**TAF5 – SAGA complex/transcription factor TFIID complex subunit TAF5 in Saccharomyces cerevisiae**

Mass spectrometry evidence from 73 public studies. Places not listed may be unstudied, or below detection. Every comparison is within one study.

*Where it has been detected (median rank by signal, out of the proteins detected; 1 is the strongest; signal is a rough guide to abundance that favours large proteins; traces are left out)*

cultured cells  no. 1400 of 3400 (63 studies, middle half 1100 to 1800)
meiotic cells  no. 1600 of 2600 (1 study)

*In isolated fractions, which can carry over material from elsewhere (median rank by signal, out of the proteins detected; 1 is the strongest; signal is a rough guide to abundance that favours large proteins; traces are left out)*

cultured cells, chromatin  no. 110 of 4300 (2 studies, 100 to 120)
cultured cells, nucleus  no. 220 of 3400 (1 study)
cultured cells, crude membranes  no. 670 of 3500 (1 study)
cultured cells, ER membranes, Rtn1 immunoisolation  no. 570 of 2300 (1 study)
cultured cells, insoluble fraction  no. 740 of 3200 (2 studies, 710 to 760)
cultured cells, ER membranes, Elo3 immunoisolation  no. 610 of 2100 (1 study)
cultured cells, 24,000 g pellet  no. 790 of 3400 (1 study)
cultured cells, 78,000 g pellet  no. 730 of 2800 (1 study)
cultured cells, carbonate-washed membranes  no. 770 of 2900 (1 study)
cultured cells, mitochondria  no. 840 of 3000 (1 study)
cultured cells, 12,000 g pellet  no. 960 of 3600 (1 study)

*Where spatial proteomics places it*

nucleus  yeast cells

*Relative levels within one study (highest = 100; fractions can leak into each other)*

fractions of cultured cells: 24,000 g pellet 100, 78,000 g pellet 88, 12,000 g pellet 87, 1,000 g pellet 79, down to cytosol 13

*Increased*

Saccharomyces cerevisiae chemostat cultures at dilution rate 0.2 per hour | nitrogen limitation (C/N 50) vs carbon limitation | 1.6-fold (n=2)

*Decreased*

chromatin fraction of alpha-factor G1-arrested Saccharomyces cerevisiae cells | Zeocin vs untreated, in wild-type cells | 3-fold (n=3)

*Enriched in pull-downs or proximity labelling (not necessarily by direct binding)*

anti-FLAG pull-downs from Saccharomyces cerevisiae cells | Taf2-Flag pull-down vs untagged strain | 1100-fold (n=3)
anti-FLAG pull-downs from Saccharomyces cerevisiae cells | Taf2ΔC1261-Flag pull-down vs untagged strain | 590-fold (n=3)

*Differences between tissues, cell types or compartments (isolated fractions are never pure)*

high-speed sedimentation fractions of cross-linked lysate of Saccharomyces cerevisiae cells expressing Myc-tagged Tpk3 | pellet vs supernatant fraction, unstressed | 2.9-fold higher (n=3)
Saccharomyces cerevisiae cells expressing Elo3 bait grown in SCD complete medium | Elo3-isolated ER membranes vs whole cell lysate | 1.5-fold higher (n=3)
Saccharomyces cerevisiae cells expressing Rtn1 bait grown in SCD complete medium | Rtn1-isolated ER membranes vs whole cell lysate | 1.4-fold higher (n=3)

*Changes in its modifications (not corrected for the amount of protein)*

S411 phosphorylation (P38129): Saccharomyces cerevisiae BY4741 cells | starvation vs exponential growth | 5.1-fold higher (n=2)
S787 phosphorylation (P38129): Saccharomyces cerevisiae cells grown in SD medium | 8 days of starvation vs exponential growth, both untreated | 2-fold higher (n=3)
S787 phosphorylation (P38129): Saccharomyces cerevisiae cells grown in SD medium | heat shock vs exponential growth, both untreated | quantified only in exponential untreated (n=3)